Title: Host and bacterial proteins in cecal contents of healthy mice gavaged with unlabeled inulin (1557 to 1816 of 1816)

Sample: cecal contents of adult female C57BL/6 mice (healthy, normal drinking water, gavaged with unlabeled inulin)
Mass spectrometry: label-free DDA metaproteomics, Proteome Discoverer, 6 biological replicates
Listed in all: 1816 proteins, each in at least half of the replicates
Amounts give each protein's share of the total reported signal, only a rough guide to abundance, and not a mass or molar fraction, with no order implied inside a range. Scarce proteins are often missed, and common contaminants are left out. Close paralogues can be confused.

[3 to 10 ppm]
symbol	accession	name	matched_species
A4V02_05205	A0A1B1S8Q3	Aspartokinase	Muribaculum intestinale
A4V02_05280	A0A1B1S8R3	T9SS type A sorting domain-containing protein	Muribaculum intestinale
A4V02_07620	A0A1B1SDA7	2,6-beta-D-fructofuranosidase	Muribaculum intestinale
A4V02_08605	A0A1B1SAG7	Glucosamine-6-phosphate deaminase	Muribaculum intestinale
A4V02_08790	A0A1B1SAI9	Biopolymer transporter ExbD	Muribaculum intestinale
A4V02_09465	A0A1B1SAW9	Tryptophan--tRNA ligase	Muribaculum intestinale
A4V02_10985	A0A1B1SBJ3	Uncharacterized protein	Muribaculum intestinale
Abcb1a	P21447	ATP-dependent translocase ABCB1	Mus musculus
Acaa1a	Q921H8	3-ketoacyl-CoA thiolase A, peroxisomal	Mus musculus
Acadl	P51174	Long-chain specific acyl-CoA dehydrogenase, mitochondrial	Mus musculus
Acat1	Q8QZT1	Acetyl-CoA acetyltransferase, mitochondrial	Mus musculus
Add1	Q9QYC0	Alpha-adducin	Mus musculus
Adss1	P28650	Adenylosuccinate synthetase isozyme 1	Mus musculus
Agt	P11859	Angiotensinogen	Mus musculus
Akr7a2	Q8CG76	Aflatoxin B1 aldehyde reductase member 2	Mus musculus
Alad	P10518	Delta-aminolevulinic acid dehydratase	Mus musculus
Aldh9a1	Q9JLJ2	4-trimethylaminobutyraldehyde dehydrogenase	Mus musculus
Amuc_0435	B2UNG1	Uncharacterized protein	Akkermansia muciniphila
Amuc_1026	B2UQW7	Peptidyl-prolyl cis-trans isomerase	Akkermansia muciniphila
Amuc_1099	B2UR40	Uncharacterized protein	Akkermansia muciniphila
Anp32e	P97822	Acidic leucine-rich nuclear phosphoprotein 32 family member E	Mus musculus
Anxa7	Q07076	Annexin A7	Mus musculus
Apoc2	Q05020	Apolipoprotein C-II	Mus musculus
Arpc1b	Q9WV32	Actin-related protein 2/3 complex subunit 1B	Mus musculus
Arpc4	P59999	Actin-related protein 2/3 complex subunit 4	Mus musculus
Atox1	O08997	Copper transport protein ATOX1	Mus musculus
Atp5f1e	P56382	ATP synthase F(1) complex subunit epsilon, mitochondrial	Mus musculus
Atp5me	Q06185	ATP synthase F(0) complex subunit e, mitochondrial	Mus musculus
Atp5pb	Q9CQQ7	ATP synthase peripheral stalk subunit b, mitochondrial	Mus musculus
Atp5po	Q9DB20	ATP synthase peripheral stalk subunit OSCP, mitochondrial	Mus musculus
B2m	P01887	Beta-2-microglobulin	Mus musculus
Bin2	D3Z6Q9	Bridging integrator 2	Mus musculus
BO225_00505	A0A1U7NQN6	UDP-N-acetylglucosamine pyrophosphorylase	Dubosiella newyorkensis
BO225_01060	A0A1U7NQC5	ABC transporter substrate-binding protein	Dubosiella newyorkensis
BO225_02310	A0A1U7NPX8	PTS mannose family transporter subunit IID	Dubosiella newyorkensis
BO225_02400	A0A1U7NQ05	DNA-deoxyinosine glycosylase	Dubosiella newyorkensis
BO225_03720	A0A1U7NNU9	Fructose-bisphosphate aldolase	Dubosiella newyorkensis
BO225_06270	A0A1U7NME6	Amidophosphoribosyltransferase	Dubosiella newyorkensis
BO225_09500	A0A1U7NKT0	LemA family protein	Dubosiella newyorkensis
BT_0623	Q8AA42	UDP-glucose 4-epimerase	Bacteroides thetaiotaomicron
BT_0646	Q8AA19	OMP_b-brl_2 domain-containing protein	Bacteroides thetaiotaomicron
BT_1040	Q8A8X7	SusC homolog	Bacteroides thetaiotaomicron
BT_1044	Q8A8X3	Putative secreted endoglycosidase, GH family 18	Bacteroides thetaiotaomicron
BT_3358	Q8A2E7	3-oxoacyl-[acyl-carrier-protein] synthase 2	Bacteroides thetaiotaomicron
BT_3872	Q8A0Z9	Pseudouridine synthase	Bacteroides thetaiotaomicron
BT_4244	Q89ZX7	Peptidase M60 domain-containing protein	Bacteroides thetaiotaomicron
Capg	P24452	Macrophage-capping protein	Mus musculus
Cast	P51125	Calpastatin	Mus musculus
Cblif	P52787	Cobalamin binding intrinsic factor	Mus musculus
Cct8	P42932	T-complex protein 1 subunit theta	Mus musculus
Cd14	P10810	Monocyte differentiation antigen CD14	Mus musculus
Chchd2	Q9D1L0	Coiled-coil-helix-coiled-coil-helix domain-containing protein 2	Mus musculus
Chmp4b	Q9D8B3	Charged multivesicular body protein 4b	Mus musculus
clpX	A0A1B1S8H1	ATP-dependent Clp protease ATP-binding subunit ClpX	Muribaculum intestinale
Clta	O08585	Clathrin light chain A	Mus musculus
Copb2	O55029	Coatomer subunit beta'	Mus musculus
Cpne3	Q8BT60	Copine-3	Mus musculus
Cpq	Q9WVJ3	Carboxypeptidase Q	Mus musculus
Ctsd	P18242	Cathepsin D	Mus musculus
Cyrib	Q921M7	CYFIP-related Rac1 interactor B	Mus musculus
dapB	B2UMF1	4-hydroxy-tetrahydrodipicolinate reductase	Akkermansia muciniphila
Dazap1	Q9JII5	DAZ-associated protein 1	Mus musculus
E5333_11935	A0A4S2FPS3	SusD/RagB family nutrient-binding outer membrane lipoprotein	Muribaculum intestinale
Ech1	O35459	Delta(3,5)-Delta(2,4)-dienoyl-CoA isomerase, mitochondrial	Mus musculus
ECL_04245	A0A0H3CPB5	Fructose-bisphosphate aldolase	Enterobacter cloacae
Eif3f	Q9DCH4	Eukaryotic translation initiation factor 3 subunit F	Mus musculus
Eif6	O55135	Eukaryotic translation initiation factor 6	Mus musculus
Eloc	P83940	Elongin-C	Mus musculus
eno	A0A0H3FLN5	Enolase	Klebsiella aerogenes
Epcam	Q99JW5	Epithelial cell adhesion molecule	Mus musculus
Ero1a	Q8R180	ERO1-like protein alpha	Mus musculus
Esd	Q9R0P3	S-formylglutathione hydrolase	Mus musculus
F12	Q80YC5	Coagulation factor XII	Mus musculus
Fis1	Q9CQ92	Mitochondrial fission 1 protein	Mus musculus
Fkbp1a	P26883	Peptidyl-prolyl cis-trans isomerase FKBP1A	Mus musculus
Fkbp4	P30416	Peptidyl-prolyl cis-trans isomerase FKBP4	Mus musculus
Gars1	Q9CZD3	Glycine--tRNA ligase	Mus musculus
Gdi1	P50396	Rab GDP dissociation inhibitor alpha	Mus musculus
Glo1	Q9CPU0	Lactoylglutathione lyase	Mus musculus
Glrx	Q9QUH0	Glutaredoxin-1	Mus musculus
Gm2a	Q60648	Ganglioside GM2 activator	Mus musculus
gmd	A0A1B1S6T8	GDP-mannose 4,6-dehydratase	Muribaculum intestinale
Gstp1	P19157	Glutathione S-transferase P 1	Mus musculus
Gusb	P12265	Beta-glucuronidase	Mus musculus
Gyg1	Q9R062	Glycogenin-1	Mus musculus
gyrB	A0A1U7NQ18	DNA gyrase subunit B	Dubosiella newyorkensis
H1-0	P10922	Histone H1.0	Mus musculus
H2-Q10	P01898	H-2 class I histocompatibility antigen, Q10 alpha chain	Mus musculus
Hadhb	Q99JY0	Trifunctional enzyme subunit beta, mitochondrial	Mus musculus
Hdgf	P51859	Hepatoma-derived growth factor	Mus musculus
Hexb	P20060	Beta-hexosaminidase subunit beta	Mus musculus
Hnrnpa1	P49312	Heterogeneous nuclear ribonucleoprotein A1	Mus musculus
Hnrnpd	Q60668	Heterogeneous nuclear ribonucleoprotein D0	Mus musculus
Hnrnpf	Q9Z2X1	Heterogeneous nuclear ribonucleoprotein F	Mus musculus
Hnrnpll	Q921F4	Heterogeneous nuclear ribonucleoprotein L-like	Mus musculus
Hnrnpu	Q8VEK3	Heterogeneous nuclear ribonucleoprotein U	Mus musculus
Hsd17b4	P51660	Peroxisomal multifunctional enzyme type 2	Mus musculus
Hspa4	Q61316	Heat shock 70 kDa protein 4	Mus musculus
Idh3g	P70404	Isocitrate dehydrogenase [NAD] subunit gamma 1, mitochondrial	Mus musculus
Ighg2b	P01867	Immunoglobulin heavy constant gamma 2B	Mus musculus
Il16	O54824	Pro-interleukin-16	Mus musculus
Kpnb1	P70168	Importin subunit beta-1	Mus musculus
Lin7a	Q8JZS0	Protein lin-7 homolog A	Mus musculus
Lrrfip1	Q3UZ39	Leucine-rich repeat flightless-interacting protein 1	Mus musculus
Lum	P51885	Lumican	Mus musculus
Man2b1	O09159	Lysosomal alpha-mannosidase	Mus musculus
Maoa	Q64133	Amine oxidase [flavin-containing] A	Mus musculus
Mgst3	Q9CPU4	Glutathione S-transferase 3, mitochondrial	Mus musculus
miaB	A0A1U7NLL6	tRNA-2-methylthio-N(6)-dimethylallyladenosine synthase	Dubosiella newyorkensis
Misp	Q9D279	Mitotic interactor and substrate of PLK1	Mus musculus
Myl12b	Q3THE2	Myosin regulatory light chain 12B	Mus musculus
Naca	P70670	Nascent polypeptide-associated complex subunit alpha, muscle-specific form	Mus musculus
Nars1	Q8BP47	Asparagine--tRNA ligase, cytoplasmic	Mus musculus
Ndufa7	Q9Z1P6	NADH dehydrogenase [ubiquinone] 1 alpha subcomplex subunit 7	Mus musculus
nusA	A0A1B1SB45	Transcription termination/antitermination protein NusA	Muribaculum intestinale
Ogdh	Q60597	2-oxoglutarate dehydrogenase complex component E1	Mus musculus
Orm2	P07361	Alpha-1-acid glycoprotein 2	Mus musculus
Park7	Q99LX0	Parkinson disease protein 7 homolog	Mus musculus
Pdcd6	P12815	Programmed cell death protein 6	Mus musculus
Pdcd6ip	Q9WU78	Programmed cell death 6-interacting protein	Mus musculus
Pdia4	P08003	Protein disulfide-isomerase A4	Mus musculus
Pdia6	Q922R8	Protein disulfide-isomerase A6	Mus musculus
Pgls	Q9CQ60	6-phosphogluconolactonase	Mus musculus
Phb1	P67778	Prohibitin 1	Mus musculus
Plec	Q9QXS1	Plectin	Mus musculus
Ppa2	Q91VM9	Inorganic pyrophosphatase 2, mitochondrial	Mus musculus
Ppp1r1b	Q60829	Protein phosphatase 1 regulatory subunit 1B	Mus musculus
Prdx3	P20108	Thioredoxin-dependent peroxide reductase, mitochondrial	Mus musculus
Prdx5	P99029	Peroxiredoxin-5, mitochondrial	Mus musculus
Prkcsh	O08795	Glucosidase 2 subunit beta	Mus musculus
Prss30	Q9QYZ9	Serine protease 30	Mus musculus
Psmb1	O09061	Proteasome subunit beta type-1	Mus musculus
Psmb8	P28063	Proteasome subunit beta type-8	Mus musculus
Ptgr1	Q91YR9	Prostaglandin reductase 1	Mus musculus
Ptma	P26350	Prothymosin alpha	Mus musculus
PU94_04650	A0A0B2JKF7	Uncharacterized protein	Coprobacter secundus
PU94_06230	A0A0B2JIU7	AIR synthase	Coprobacter secundus
purC	B2UP00	Phosphoribosylaminoimidazole-succinocarboxamide synthase	Akkermansia muciniphila
Pycr3	Q9DCC4	Pyrroline-5-carboxylate reductase 3	Mus musculus
Pygb	Q8CI94	Glycogen phosphorylase, brain form	Mus musculus
pyrE	A0A4Z0V6C6	Orotate phosphoribosyltransferase	Duncaniella freteri
queA	A0A1C7H6T8	S-adenosylmethionine:tRNA ribosyltransferase-isomerase	Bacteroides caecimuris
Rab7a	P51150	Ras-related protein Rab-7a	Mus musculus
Rap1b	Q99JI6	Ras-related protein Rap-1b	Mus musculus
Rbmxl1	Q91VM5	RNA binding motif protein, X-linked-like-1	Mus musculus
rnfC	A0A1U7NJR8	Ion-translocating oxidoreductase complex subunit C	Dubosiella newyorkensis
Rnpep	Q8VCT3	Aminopeptidase B	Mus musculus
Rpl19	P84099	Large ribosomal subunit protein eL19	Mus musculus
Rpl7	P14148	Large ribosomal subunit protein uL30	Mus musculus
Rplp1	P47955	Large ribosomal subunit protein P1	Mus musculus
rplT	A0A6L3FFJ6	50S ribosomal protein L20	Bacteroides salyersiae
rplY	A0A0H3FZA6	50S ribosomal protein L25	Klebsiella aerogenes
rpmD	A0A1B1SCI4	50S ribosomal protein L30	Muribaculum intestinale
Rps12	P63323	Small ribosomal subunit protein eS12	Mus musculus
Rps18	P62270	Small ribosomal subunit protein uS13	Mus musculus
Rps26	P62855	Small ribosomal subunit protein eS26	Mus musculus
Rps6	P62754	Small ribosomal subunit protein eS6	Mus musculus
rpsI	A0A1B1SBK3	30S ribosomal protein S9	Muribaculum intestinale
SAMN04489758_11426	A0A1I0EUL3	PTS system, mannose-specific IIB component	Thomasclavelia cocleata
Sash3	Q8K352	SAM and SH3 domain-containing protein 3	Mus musculus
Sdcbp2	Q99JZ0	Syntenin-2	Mus musculus
Septin9	Q80UG5	Septin-9	Mus musculus
Serpina10	Q8R121	Protein Z-dependent protease inhibitor	Mus musculus
Serpina6	Q06770	Corticosteroid-binding globulin	Mus musculus
Serping1	P97290	Plasma protease C1 inhibitor	Mus musculus
Set	Q9EQU5	Protein SET	Mus musculus
Shmt1	P50431	Serine hydroxymethyltransferase, cytosolic	Mus musculus
Smpdl3a	P70158	Cyclic GMP-AMP phosphodiesterase SMPDL3A	Mus musculus
Snx2	Q9CWK8	Sorting nexin-2	Mus musculus
Srsf1	Q6PDM2	Serine/arginine-rich splicing factor 1	Mus musculus
St13	Q99L47	Hsc70-interacting protein	Mus musculus
Stip1	Q60864	Stress-induced-phosphoprotein 1	Mus musculus
Tes	P47226	Testin	Mus musculus
Tmed10	Q9D1D4	Transmembrane emp24 domain-containing protein 10	Mus musculus
Tnc	Q80YX1	Tenascin	Mus musculus
Tpm4	Q6IRU2	Tropomyosin alpha-4 chain	Mus musculus
U2af1	Q9D883	Splicing factor U2AF 35 kDa subunit	Mus musculus
Ube2l3	P68037	Ubiquitin-conjugating enzyme E2 L3	Mus musculus
Ube2n	P61089	Ubiquitin-conjugating enzyme E2 N	Mus musculus
UUU_15000	J2X9M3	Isocitrate dehydrogenase	Klebsiella pneumoniae
UUU_23080	J2X6T6	DNA-binding protein	Klebsiella pneumoniae
Vasp	P70460	Vasodilator-stimulated phosphoprotein	Mus musculus
Vtn	P29788	Vitronectin	Mus musculus
Wasf2	Q8BH43	Actin-binding protein WASF2	Mus musculus
Zyx	Q62523	Zyxin	Mus musculus

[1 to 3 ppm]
gene_name	accession	protein_name	matched_species
A4V02_03085	A0A1B1S7N9	Rubrerythrin	Muribaculum intestinale
A4V02_09450	A0A1B1SAU3	SPFH/Band 7/PHB domain protein	Muribaculum intestinale
A4V02_12470	A0A1B1SC93	Corrinoid adenosyltransferase	Muribaculum intestinale
A4V03_01450	A0A1C7GYI1	Branched-chain-amino-acid transaminase	Bacteroides caecimuris
Anp32b	Q9EST5	Acidic leucine-rich nuclear phosphoprotein 32 family member B	Mus musculus
Apoc3	P33622	Apolipoprotein C-III	Mus musculus
Arpc2	Q9CVB6	Actin-related protein 2/3 complex subunit 2	Mus musculus
Asah1	Q9WV54	Acid ceramidase	Mus musculus
BO225_05765	A0A1U7NN04	Sugar kinase	Dubosiella newyorkensis
BT_2269	Q8A5H0	SusD homolog	Bacteroides thetaiotaomicron
BT_4045	Q8A0H6	Aminoacyl-histidine dipeptidase	Bacteroides thetaiotaomicron
Calu	O35887	Calumenin	Mus musculus
Capn1	O35350	Calpain-1 catalytic subunit	Mus musculus
Cdc42	P60766	Cell division control protein 42 homolog	Mus musculus
Clic1	Q9Z1Q5	Chloride intracellular channel protein 1	Mus musculus
Cox17	P56394	Cytochrome c oxidase copper chaperone	Mus musculus
Cpn2	Q9DBB9	Carboxypeptidase N subunit 2	Mus musculus
Cyb5a	P56395	Cytochrome b5	Mus musculus
Ddx17	Q501J6	Probable ATP-dependent RNA helicase DDX17	Mus musculus
Dlat	Q8BMF4	Dihydrolipoyllysine-residue acetyltransferase component of pyruvate dehydrogenase complex, mitochondrial	Mus musculus
Eif4a1	P60843	Eukaryotic initiation factor 4A-I	Mus musculus
Eprs1	Q8CGC7	Bifunctional glutamate/proline--tRNA ligase	Mus musculus
Fuom	Q8R2K1	Fucose mutarotase	Mus musculus
Glod4	Q9CPV4	Glyoxalase domain-containing protein 4	Mus musculus
Gng12	Q9DAS9	Guanine nucleotide-binding protein G(I)/G(S)/G(O) subunit gamma-12	Mus musculus
Gpd2	Q64521	Glycerol-3-phosphate dehydrogenase, mitochondrial	Mus musculus
Hdac1	O09106	Histone deacetylase 1	Mus musculus
Hk2	O08528	Hexokinase-2	Mus musculus
Hmgn2	P09602	Non-histone chromosomal protein HMG-17	Mus musculus
Itgb2l	Q3UV74	Integrin beta-2-like protein	Mus musculus
Lad1	P57016	Ladinin-1	Mus musculus
Lbr	Q3U9G9	Delta(14)-sterol reductase LBR	Mus musculus
Me2	Q99KE1	NAD-dependent malic enzyme, mitochondrial	Mus musculus
Ociad2	Q9D8W7	OCIA domain-containing protein 2	Mus musculus
Padi4	Q9Z183	Protein-arginine deiminase type-4	Mus musculus
Pglyrp2	Q8VCS0	N-acetylmuramoyl-L-alanine amidase	Mus musculus
Pld4	Q8BG07	5'-3' exonuclease PLD4	Mus musculus
Ppp1ca	P62137	Serine/threonine-protein phosphatase PP1-alpha catalytic subunit	Mus musculus
Ppp1cb	P62141	Serine/threonine-protein phosphatase PP1-beta catalytic subunit	Mus musculus
Psmb10	O35955	Proteasome subunit beta type-10	Mus musculus
Psmb2	Q9R1P3	Proteasome subunit beta type-2	Mus musculus
Pycard	Q9EPB4	Apoptosis-associated speck-like protein containing a CARD	Mus musculus
Qdpr	Q8BVI4	Dihydropteridine reductase	Mus musculus
Rhoa	Q9QUI0	Transforming protein RhoA	Mus musculus
Rpl12	P35979	Large ribosomal subunit protein uL11	Mus musculus
Rpl23	P62830	Large ribosomal subunit protein uL14	Mus musculus
Rpl36a	P83882	Large ribosomal subunit protein eL42	Mus musculus
Rpl5	P47962	Large ribosomal subunit protein uL18	Mus musculus
Rps10	P63325	Small ribosomal subunit protein eS10	Mus musculus
Rps2	P25444	Small ribosomal subunit protein uS5	Mus musculus
Rps29	P62274	Small ribosomal subunit protein uS14	Mus musculus
Rps5	P97461	Small ribosomal subunit protein uS7	Mus musculus
Saa1	P05366	Serum amyloid A-1 protein	Mus musculus
Saa3	P04918	Serum amyloid A-3 protein	Mus musculus
Sdhb	Q9CQA3	Succinate dehydrogenase [ubiquinone] iron-sulfur subunit, mitochondrial	Mus musculus
Sh3bgrl3	Q91VW3	SH3 domain-binding glutamic acid-rich-like protein 3	Mus musculus
Snd1	Q78PY7	Staphylococcal nuclease domain-containing protein 1	Mus musculus
Sqstm1	Q64337	Sequestosome-1	Mus musculus
Stard5	Q9EPQ7	StAR-related lipid transfer protein 5	Mus musculus
Stmn1	P54227	Stathmin	Mus musculus
Suclg2	Q9Z2I8	Succinate--CoA ligase [GDP-forming] subunit beta, mitochondrial	Mus musculus
Tmsb10	Q6ZWY8	Thymosin beta-10	Mus musculus
Tra2b	P62996	Transformer-2 protein homolog beta	Mus musculus
Usp5	P56399	Ubiquitin carboxyl-terminal hydrolase 5	Mus musculus
Vars1	Q9Z1Q9	Valine--tRNA ligase	Mus musculus
Vcp	Q01853	Transitional endoplasmic reticulum ATPase	Mus musculus

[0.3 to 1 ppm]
symbol	accession	protein
Dok3	Q9QZK7	Docking protein 3
Hnrnpc	Q9Z204	Heterogeneous nuclear ribonucleoproteins C1/C2
Khdrbs1	Q60749	KH domain-containing, RNA-binding, signal transduction-associated protein 1
Prom1	O54990	Prominin-1
Rcsd1	Q3UZA1	CapZ-interacting protein
Rpl28	P41105	Large ribosomal subunit protein eL28
Rpl6	P47911	Large ribosomal subunit protein eL6
Rps15	P62843	Small ribosomal subunit protein uS19
Ybx1	P62960	Y-box-binding protein 1